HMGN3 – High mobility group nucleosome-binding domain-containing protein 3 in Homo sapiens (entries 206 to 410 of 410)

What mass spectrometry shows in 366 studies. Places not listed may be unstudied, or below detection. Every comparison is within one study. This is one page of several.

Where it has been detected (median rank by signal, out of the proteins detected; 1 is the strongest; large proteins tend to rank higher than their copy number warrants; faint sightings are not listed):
  ovarian carcinoma	rank 2800 of 4400 (1 study)
  BT-20 cells	rank 3900 of 8100 (1 study)
  293T cells	rank 3800 of 7600 (1 study)
  HK-2 cells (Homo sapiens with Severe acute respiratory syndrome coronavirus 2)	rank 2900 of 4300 (1 study)
  breast tumor	rank 3600 of 6700 (1 study)
  colorectal tumor	rank 4400 of 10000 (1 study)
  brain microvascular endothelial cells	rank 3200 of 5300 (1 study)
  peripheral blood mononuclear cells	rank 3500 of 6300 (2 studies, 3000 to 4100)
  NCI-H292 cells	rank 3500 of 6000 (1 study)
  pericytes	rank 3700 of 6500 (1 study)
  cortical organoids	rank 3200 of 4800 (1 study)
  AC16 cells (Homo sapiens with Severe acute respiratory syndrome coronavirus 2)	rank 3000 of 4400 (1 study)
  SK-MEL-239 cells	rank 3200 of 4700 (1 study)
  mesenchymal stem cells	rank 3900 of 7200 (2 studies, 3000 to 4900)
  Panc 10.05 cells	rank 3400 of 5500 (1 study)
  N/TERT-1 keratinocytes	rank 3900 of 6900 (1 study)
  NB1 cells	rank 3900 of 6700 (1 study)
  testis	rank 3600 of 5700 (1 study)
  urothelial cells	rank 4100 of 7500 (1 study)
  kidney tubulointerstitium	rank 4000 of 6800 (1 study)
  peripheral blood leukemia cells	rank 3600 of 5500 (1 study)
  HUVEC	rank 4000 of 6500 (1 study)
  MRC-5 cells	rank 3800 of 5900 (1 study)
  renal proximal tubular epithelial cells	rank 4300 of 7500 (1 study)
  MRC-5 cells (Homo sapiens with Simian adenovirus Y25 with Severe acute respiratory syndrome coronavirus 2)	rank 3900 of 5900 (1 study)
  LNCaP AI cells	rank 4200 of 6700 (1 study)
  renal proximal tubular epithelial cells (Homo sapiens with BK polyomavirus)	rank 4400 of 7500 (1 study)
  CD4+ T cells	rank 4500 of 7700 (2 studies, 4100 to 4800)
  Huh7 cells (Homo sapiens with SARS coronavirus)	rank 4100 of 6500 (1 study)
  foreskin fibroblasts	rank 4300 of 7200 (1 study)
  CD34+ hematopoietic stem/progenitor cells	rank 4300 of 7000 (1 study)
  SK-MEL-2 cells	rank 4700 of 8000 (1 study)
  KM12L4a cells	rank 3900 of 5600 (1 study)
  urothelial cells (Homo sapiens with BK polyomavirus)	rank 4600 of 7500 (1 study)
  NCI-H1975 cells	rank 4700 of 7900 (1 study)
  LM2 cells	rank 4500 of 7100 (1 study)
  THP-1 macrophages (Homo sapiens with Vaccinia virus)	rank 4500 of 7200 (1 study)
  iPSC-derived macrophages	rank 5100 of 9100 (1 study)
  kidney tubular epithelial cells	rank 5200 of 9200 (1 study)
  PSN1 cells	rank 5100 of 8900 (1 study)
  OVCAR-3 cells	rank 4700 of 7300 (1 study)
  dermal microvascular endothelial cells	rank 4400 of 6500 (1 study)
  hTERT RPE-1 cells	rank 4700 of 7100 (1 study)
  MD55A3 cells	rank 4900 of 7700 (1 study)
  prostate cancer cells	rank 5200 of 8400 (2 studies, 4100 to 6300)
  BLM cells	rank 5100 of 7700 (1 study)
  LPS141 cells	rank 5300 of 8200 (1 study)
  NCI-H1568 cells	rank 5000 of 7200 (1 study)
  trophectoderm-like cells	rank 5600 of 8600 (1 study)
  HEK293 Flp-In cells	rank 5700 of 8400 (1 study)
  SK-MEL-147 cells	rank 5600 of 8000 (1 study)

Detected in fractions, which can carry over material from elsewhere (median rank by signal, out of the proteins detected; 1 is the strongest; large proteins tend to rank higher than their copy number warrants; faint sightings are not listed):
  H9 embryonic stem cells, acid extractome	rank 15 of 110 (1 study)
  HL-60 cells, nucleus	rank 87 of 1900 (1 study)
  1411H cells, culture medium	rank 110 of 990 (1 study)
  UL3 cells, acid-soluble proteins	rank 73 of 340 (1 study)
  colorectal cancer cell lines, culture medium	rank 310 of 4100 (1 study)
  kidney organoids, extracellular matrix	rank 290 of 3500 (1 study)
  KM12L4a cells, culture medium	rank 360 of 2700 (1 study)
  MDA-MB-231 cells, nucleus	rank 510 of 4600 (1 study)
  HEK293 cells, nucleoplasm	rank 450 of 3400 (1 study)
  frontal cortex, aggregate-depleted supernatant	rank 390 of 1500 (1 study)
  lung cancer cell lines, culture medium	rank 650 of 4100 (1 study)
  HL-60 cells, SMA-resistant membranes	rank 390 of 1400 (1 study)
  cancer-associated fibroblasts, culture medium	rank 840 of 4100 (1 study)
  pancreatic cancer cell lines, culture medium	rank 860 of 4100 (1 study)
  HCT116 cells, nucleus	rank 920 of 3500 (1 study)
  fibroblasts, nucleus (Homo sapiens with Murine respirovirus)	rank 1300 of 6600 (1 study)
  fibroblasts, nucleus	rank 1300 of 6600 (1 study)

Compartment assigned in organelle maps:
  nucleus, including speckles	HCC827 cells, NCI-H322 cells, U251 cells
  nucleus	SGBS adipocytes, SGBS preadipocytes
  chromatin	A549 cells

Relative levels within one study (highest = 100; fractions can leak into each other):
  haematopoietic and lymphoid cancer cell lines 100, upper aerodigestive tract cancer cell lines 88, endometrium cancer cell lines 88, bone cancer cell lines 76, down to pleura cancer cell lines 19
  CAL-51 cells 100, HCC1419 cells 88, HCC1143 cells 74, MDA-MB-157 cells 65, down to BT-20 cells 35
  HCC1937 cells 100, HCC1599 cells 66, MDA-MB-468 cells 64, MDA-MB-453 cells 57, down to SUM185PE cells 21
  embryoid bodies 100, induced pluripotent stem cells 85, foreskin fibroblasts 26
  induced pluripotent stem cells 100, RKO cells 71, HT-29 cells 44
  THP-1 cells 100, MM1 cells 93, UT-7 cells 90, Mono-Mac-6 cells 84, down to ML-2 cells 28
  MN-60 cells 100, CCRF-SB cells 74, SEM cells 62, COG-LL-356h cells 55, down to RPMI-8402 cells 16
  2102Ep cells 100, embryonic stem cells 54
  stromal vascular fraction 100, white adipose tissue 52, adipocytes 8
  A431 cells 100, SK-MEL-2 cells 60, MCF7 cells 60, NCI-H2030 cells 57, down to Jurkat cells 23
  colorectal cancer cell lines culture medium 100, lung cancer cell lines culture medium 55, pancreatic cancer cell lines culture medium 52, cancer-associated fibroblasts culture medium 49
  fractions of neural stem cells: nucleus 100, whole 6, cytosol 4

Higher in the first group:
  human A375 melanoma cells; BRAF inhibitor-resistant vs sensitive A375 cells: 2.4× (n=3)
  human A375 melanoma cells; vemurafenib (24 h) vs untreated: 2.7× (n=3)
  human A549 cells; PR8 wild-type influenza A virus infection vs mock: 1.6× (n=6)
  human ASC/TERT1 adipose-derived mesenchymal stem cells carrying an empty vector; osteogenic induction for 14 days vs growth medium (day 0), mock control cells: 2.4× (n=3)
  primary human brain astrocytes cultured from healthy cortical tissue; SARS-CoV-2 infection vs mock: 1.4× (n=3)
  human cultured cells; cysteine vs untreated: 1.8× (n=3)
  human GSC456 glioblastoma stem cells; YRDC knockdown vs control knockdown, both in high threonine medium: 1.8× (n=4)
  human HAP1 TAP2 knockout cells; IFNγ vs untreated, in TAP2 knockout cells: 1.5× (n=3)
  human FreeStyle 293-F (HEK293) suspension cells; AAV5 triple transfection (72 h) vs mock transfection: 3× (n=3)
  human HEK293T cells; chronic heat stress 39 °C for 4 days vs 37 °C, wild type: 4.7× (n=3)
  human HEK293T cells; chronic heat stress 39 °C for 1 day vs 37 °C, Hsp90α knockout: 1.9× (n=3)
  human HEK293T cells; chronic heat stress 39 °C for 4 days vs 37 °C, Hsp90α knockout: 3.2× (n=3)
  human HEK293T cells; chronic heat stress 39 °C for 4 days vs 37 °C, Hsp90β knockout: 6× (n=3)
  human HEK293T cells; cPDS vs untreated: 3.3× (n=5)
  human HMC3 microglial cells; Torin2 (24 h) vs DMSO: 3.3× (n=3)
  human iPSC-derived microglia-like cells; 1000 nM PTN vs untreated: 2.7× (n=4)
  human Ff-I01 iPSCs differentiated into hepatocyte-like cells in 2D culture; day 9 of differentiation vs day 0 iPSCs: 1.7× (n=3)
  human Ff-I01 iPSCs differentiated into hepatocyte-like cells in 2D culture; day 11 of differentiation vs day 0 iPSCs: 1.8× (n=3)
  human Ff-I01 iPSCs differentiated into hepatocyte-like cells in 2D culture; day 13 of differentiation vs day 0 iPSCs: 2× (n=3)
  immortalized human KM155C25 skeletal muscle satellite cells; differentiation day 1 (24 h) vs proliferating myoblasts (day -1): 1.5× (n=3)
  immortalized human KM155C25 skeletal muscle satellite cells; differentiation day 2 (48 h) vs proliferating myoblasts (day -1): 1.7× (n=3)
  immortalized human KM155C25 skeletal muscle satellite cells; differentiation day 3 (72 h) vs proliferating myoblasts (day -1): 1.6× (n=3)
  immortalized human KM155C25 skeletal muscle satellite cells; differentiation day 4 (96 h) vs proliferating myoblasts (day -1): 1.4× (n=3)
  human MCF7 breast cancer cells; STARD7 shRNA knockdown vs control shRNA: 1.9× (n=3)
  serum-free culture medium of human MDA-MB-231 breast cancer cells; palbociclib (7 days) vs DMSO: 3.6× (n=3)
  human MOLM-14 acute myeloid leukemia cells; 100 nM crenolanib vs DMSO control: 1.4× (n=3)
  human MOLM-14 acute myeloid leukemia cells; crenolanib plus HPI-1 combination vs DMSO control: 1.4× (n=3)
  human ReNcell neural stem cells differentiated into neurons; day 3 vs day 0 of neuronal induction, 2D culture: 1.8× (n=2)
  human SH-SY5Y neuroblastoma cells; retinoic acid (7 days) vs vehicle: 1.8× (n=3)
  human SH-SY5Y neuroblastoma cells; differentiated vs undifferentiated, wild type: 1.7× (n=3)
  human THP-1 cells; Semliki Forest virus infection vs mock: 1.9× (n=4)
  human U251 glioblastoma cells under continuous temozolomide treatment; temozolomide for 10 days vs untreated: 1.8× (n=5)
  human U251 glioblastoma cells under continuous temozolomide treatment; temozolomide for 13 days vs untreated: 1.7× (n=5)

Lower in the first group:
  primary B cells isolated from human peripheral blood and cultured; EBV infection (2 days) vs uninfected: 2.2× (n=3)
  primary B cells isolated from human peripheral blood and cultured; EBV infection (4 days) vs uninfected: 4.3× (n=3)
  primary B cells isolated from human peripheral blood and cultured; EBV infection (7 days) vs uninfected: 4.2× (n=3)
  primary B cells isolated from human peripheral blood and cultured; EBV infection (14 days) vs uninfected: 5.2× (n=3)
  primary B cells isolated from human peripheral blood and cultured; EBV infection (28 days) vs uninfected: 4.3× (n=3)
  human BT-20 breast cancer cells; CD44 siRNA knockdown vs control: 1.3× (n=3)
  human Calu-3 lung adenocarcinoma cells; alpha variant SARS-CoV-2 (7 days) vs not infected: 1.3× (n=3)
  human colon cancer epithelial cells in culture; PCM554 vs control: 6.2× (n=3)
  10-week cortical organoids differentiated from human induced pluripotent stem cells vs human induced pluripotent stem cells (UCLiOO017-A-1 line); cortical organoids (IDMA medium) vs undifferentiated iPSCs: quantified only in iPSC (n=3)
  human HEK293T cells; MG132 vs DMSO in complete medium: 2.2× (n=4)
  human HEK293T cells; MG132 vs DMSO in cysteine-free medium: 2.7× (n=4)
  human HEK293T cells; MLN4924 vs DMSO in cysteine-free medium: 1.5× (n=4)
  human Hs578T breast cancer cells; CD44 siRNA knockdown vs control: 1.6× (n=3)
  human HT29 colorectal cancer cells; PHD2 and GSTP1 double knockout vs control: 4.6× (n=3)
  NP-40-soluble fraction of human IMR90 lung fibroblasts; replicative senescent vs proliferative, both ATP-supplemented: 1.9× (n=4)
  total lysate of human IMR90 lung fibroblasts; replicative senescent vs proliferative: 1.6× (n=4)
  proliferative early-passage human IMR90 lung fibroblasts; serum starvation (0.01% FBS, 1 day) vs complete medium: 1.5× (n=3)
  human iPSC-derived NGN2-induced glutamatergic neurons; differentiation time point 10 vs time point 1: 8.9× (n=2)
  H9 human embryonic stem cells differentiating into induced neurons by NGN2 induction; day 2 vs day 0 of neuronal differentiation: 1.8× (n=2)
  H9 human embryonic stem cells differentiating into induced neurons by NGN2 induction; day 4 vs day 0 of neuronal differentiation: 1.8× (n=2)
  H9 human embryonic stem cells differentiating into induced neurons by NGN2 induction; day 6 vs day 0 of neuronal differentiation: 1.8× (n=2)
  H9 human embryonic stem cells differentiating into induced neurons by NGN2 induction; day 10 vs day 0 of neuronal differentiation: 1.5× (n=2)
  H9 human embryonic stem cells differentiating into induced neurons by NGN2 induction; day 12 vs day 0 of neuronal differentiation: 1.4× (n=2)
  human induced pluripotent stem cells 201B7 vs human dermal fibroblasts HDF1388 in culture; iPSC 201B7 vs parental dermal fibroblasts: 4.2× (n=3)
  lysosomes isolated by Lyso-IP from human K562 CRISPRi cells (total lysosomal extract); MYLIP knockdown vs non-targeting control: 1.6× (n=3)
  lysosomes isolated by Lyso-IP from human K562 CRISPRi cells (total lysosomal extract); ATP6V1E1 knockdown vs non-targeting control: 2.3× (n=3)
  culture medium of human kidney PDGFRβ+ mesenchymal cells; TGF-β1 (96 h) vs untreated: 1.4× (n=3)
  laser-microdissected cells from FFPE lymph node tissue of a patient with composite lymphoma; classical Hodgkin lymphoma cells vs germinal centre B cells: 3.3× (n=4, technical repeats)
  human MCF-7 breast cancer cells; FGF4 (24 h) vs control: 1.5× (n=3)
  human NCI-H929 multiple myeloma cells; KANSL2 overexpression vs empty-vector control: 1.7× (n=4)
  human PaTu-8902 pancreatic cancer cells; 5 uM brequinar (7 days) vs DMSO: 1.7× (n=3)
  human PC-3 prostate cancer cells; long-term zinc treatment vs untreated: 1.6× (n=3)
  human RPE1 cells arrested in G1 with palbociclib; palbociclib alone (enlarged) vs palbociclib plus Torin1 for 6 days: 1.3× (n=3)
  human RPE1 cells arrested in G1 with palbociclib; enlarged cells vs contact-inhibited cells, both in palbociclib for 6 days: 1.6× (n=3)
  in vitro differentiated human SGBS adipocytes; 10 µM TCBPS vs DMSO (8 days): 1.7× (n=4)
  full-thickness skin biopsies from leg wounds of healthy older adults; 2 days after wounding vs 1 day after wounding: 1.3× (n=14)
  full-thickness skin biopsies from leg wounds of healthy older adults; 7 days after wounding vs 1 day after wounding: 1.9× (n=14)
  human SU-DHL-6 diffuse large B cell lymphoma cells; DOT1L inhibitor plus EZH2 inhibitor vs DMSO: 1.8× (n=4)
  intact dorsal forebrain-enriched telencephalic organoids grown from human H9 embryonic stem cells; day 90 vs day 60: 1.7× (n=3)
  human UM-Chor1 chordoma cells expressing Cas9; TBXT-inhibiting DARPin D4 vs control DARPin E3_5, both with non-targeting sgRNA: 1.8× (n=3)
  human WI-38 fibroblast cells; aging vs control: 2.8×

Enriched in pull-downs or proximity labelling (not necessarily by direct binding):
  streptavidin-bead pull-downs from human HEK293T cell lysate; nucleosome pull-down vs empty beads: quantified only in nucleosome (n=3)
  streptavidin-bead pull-downs from human HEK293T cell lysate; chromatosome (unmodified H1.2) pull-down vs empty beads: quantified only in chromatosome unmodified (n=3)
  human NCI-H69 small cell lung cancer cells; EZH2 ProtA-TurboID vs IgG control, after DMSO: 14× (n=3)
  primary high-grade serous ovarian cancer cells derived from patient ascites and cultured ex vivo; 3D spheres enriched for cancer stem cells vs adherent 2D culture: 1.9× (n=10)

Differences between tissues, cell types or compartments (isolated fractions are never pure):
  Homo sapiens; embryonal carcinoma cells vs foreskin fibroblasts: quantified only in EC cells (n=3)
  Homo sapiens; primary adipocytes vs stromal vascular fraction: 12× lower (n=7)
  Homo sapiens culture medium; CAF secretome vs colorectal cancer cell secretome: 2.3× lower (n=9)
  Homo sapiens CD4+ T cells; nucleus vs cytosol, resting cells: 12× higher (n=3)
  Homo sapiens cultured cells; nucleus vs cytoplasm in mock-infected cells: 78× higher (n=4)
  Homo sapiens; embryonic stem cells vs foreskin fibroblasts: quantified only in hESCs (n=3)
  Homo sapiens; fibroblasts vs iPSCs: 2.8× lower (n=3)
  Homo sapiens; foreskin fibroblasts vs HS980 embryonic stem cells: 1.5× lower (n=3)
  Homo sapiens HEK293F cells; nuclear fraction vs cytoplasmic fraction: quantified only in nucleus input (n=4)
  Homo sapiens; HT-29 cells vs iPSCs: 2.2× lower (n=3)
  human neural stem cells; nucleus vs whole cell input: 12× higher (n=4)
  human neural stem cells; nucleus vs cytosol: 24× higher (n=4)
  Homo sapiens; hSYN1::dTomato+ neurons vs SOX2::EGFP+ progenitors at day 60: 2.2× lower (n=3)
  Homo sapiens; hSYN1::dTomato+ neurons vs SOX2::EGFP+ progenitors at day 90: 1.6× lower (n=3)
  Homo sapiens; RKO cells vs iPSCs: 1.3× lower (n=3)
  Homo sapiens; whole adipose tissue vs stromal vascular fraction: 1.9× lower (n=7)

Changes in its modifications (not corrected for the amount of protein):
  K55 acetylation (Q15651): human HAP1 cells; MS-275 (3 µM, 24 h) vs untreated: 2.7× higher (n=3)
  K55 acetylation (Q15651): human HAP1 cells; catalytically inactive HDAC2 transgene vs wild type: 1.6× higher (n=3)
  K55 acetylation (Q15651): human HAP1 cells; HDAC2 knockout with catalytically inactive HDAC2 vs wild type: 2.7× higher (n=3)
  K55 acetylation (Q15651): human HAP1 cells; HDAC3 knockout with catalytically inactive HDAC3 vs wild type: 1.7× higher (n=3)
  S31 phosphorylation (Q15651): human cardiac myocytes (HCM) in culture; 10% serum (10 min) vs untreated: 1.6× higher (n=4)
  S6 phosphorylation (Q15651): human NCI-H358 lung cancer cells; MRTX1257 (24 h) vs DMSO: 1.4× higher (n=4)
  S6 phosphorylation (Q15651): human pancreatic ductal adenocarcinoma cells; copanlisib (24 h) vs vehicle control (24 h): 1.6× higher (n=3)
  S6 phosphorylation (Q15651): human pancreatic ductal adenocarcinoma cells; copanlisib plus subasumstat (24 h) vs vehicle control (24 h): 1.7× higher (n=3)
  S6 phosphorylation (Q15651): human retinal pigment epithelial cells; okadaic acid vs untreated: 1.4× lower (n=3)
  S6 phosphorylation (Q15651): human pluripotent stem cells differentiating into cerebral organoids; 8 days vs 0 min of differentiation: 1.6× higher (n=4)
  S6 phosphorylation (Q15651): human SW837 colorectal cancer cells; MRTX1257 (72 h) vs DMSO: 1.6× higher (n=4)
  S78 phosphorylation (Q15651): human NCI-H358 lung cancer cells; MRTX1257 (24 h) vs DMSO: 1.4× higher (n=4)
  S78 phosphorylation (Q15651): human NCI-H358 lung cancer cells; MRTX1257 (72 h) vs DMSO: 1.4× higher (n=4)
  S78 phosphorylation (Q15651): human MIA PaCa-2 pancreatic cancer cells; MRTX1257 (24 h) vs DMSO: 1.5× higher (n=4)
  S78 phosphorylation (Q15651): human RPE-1 retinal pigment epithelial cells; kinase-dead DYRK1A(K188R)-SFB vs wild-type DYRK1A-SFB overexpression: 2.4× higher (n=4)
  S78 phosphorylation (Q15651): human pluripotent stem cells differentiating into cerebral organoids; 8 days vs 0 min of differentiation: 1.7× higher (n=4)
  S93 phosphorylation (Q15651): human 59M ovarian cancer cells; CT45 siRNA vs control siRNA, untreated: 1.6× lower (n=4)
  S93 phosphorylation (Q15651): human A549-ACE2 cells; SARS-CoV-2 infection (24 h) vs mock: 3.5× higher (n=3)
  S93 phosphorylation (Q15651): human NCI-H358 lung cancer cells; MRTX1257 (24 h) vs DMSO: 1.6× higher (n=4)
  S93 phosphorylation (Q15651): human foreskin fibroblast HFF-1 cells; monkeypox virus infection (24 h) vs mock: 2.5× higher (n=5)
  S93 phosphorylation (Q15651): human MIA PaCa-2 pancreatic cancer cells; MRTX1257 (24 h) vs DMSO: 2.9× higher (n=4)
  S93 phosphorylation (Q15651): human MIA PaCa-2 cells; 10% serum (10 min) vs untreated: 5.1× lower (n=4)
  S93 phosphorylation (Q15651): human retinal pigment epithelial cells; okadaic acid vs untreated: 1.4× lower (n=3)
  S93 phosphorylation (Q15651): human RPE1 epithelial cells; DYRK1B-SFB overexpression (doxycycline, 36 h) vs DYRK1B control line: 1.5× higher (n=2)
  S93 phosphorylation (Q15651): human RPE-1 retinal pigment epithelial cells; kinase-dead DYRK1A(K188R)-SFB vs wild-type DYRK1A-SFB overexpression: 1.9× higher (n=4)
  S93 phosphorylation (Q15651): human skin-derived mast cells cultured from skin; SCF (8 min) vs untreated: 2× lower (n=3)
  S93 phosphorylation (Q15651): human skin-derived mast cells cultured from foreskin tissue; SCF (8 min) vs untreated: 2× lower (n=3)
  T10 phosphorylation (Q15651): human pluripotent stem cells differentiating into cerebral organoids; 8 days vs 0 min of differentiation: 1.7× higher (n=4)